## Ankyrin repeat domain-containing protein 13C (ANKRD13C), Homo sapiens

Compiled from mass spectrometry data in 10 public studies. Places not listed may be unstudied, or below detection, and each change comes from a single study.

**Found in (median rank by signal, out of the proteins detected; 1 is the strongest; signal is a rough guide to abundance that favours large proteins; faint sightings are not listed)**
- HEK293 cells | #6200 of 11000 (1 study)
- SK-MEL-28 cells | #7000 of 11000 (1 study)

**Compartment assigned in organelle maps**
- cytosol, including cytoskeleton (UniProt gives endoplasmic reticulum) | HCC827 cells
- cytosol (UniProt gives endoplasmic reticulum) | HEK293 cells

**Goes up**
- human HT-1080 fibrosarcoma cells; elesclomol with CuCl2 vs vehicle (DMSO): 1.3-fold (n=3)
- H9 human embryonic stem cells differentiating into induced neurons by NGN2 induction; day 8 vs day 0 of neuronal differentiation: 1.4-fold (n=2)
- H9 human embryonic stem cells differentiating into induced neurons by NGN2 induction; day 10 vs day 0 of neuronal differentiation: 1.5-fold (n=2)

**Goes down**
- embryoid bodies differentiated from human HS980 embryonic stem cells vs human HS980 embryonic stem cells; embryoid body differentiation vs undifferentiated stem cells: 1.4-fold (n=3)
- human HCC827 lung adenocarcinoma cells; gefitinib-resistant HCC827/GR vs parental HCC827: quantified only in HCC827 parental (n=3)
- human K029A melanoma cells; chronic BRAF-inhibitor resistant vs parental, both DMSO-treated: 1.3-fold (n=3)
- human NCI-H1944 lung adenocarcinoma cells; IFN-γ (48 h) vs no IFN-γ, both with negative control siRNA: 1.5-fold (n=3)

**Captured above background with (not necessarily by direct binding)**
- streptavidin pull-downs of miniTurbo proximity labelling in human Flp-In T-REx 293 cells; LYN-miniTurbo pull-down vs GFP-miniTurbo, both DMSO: 3.5-fold (n=3)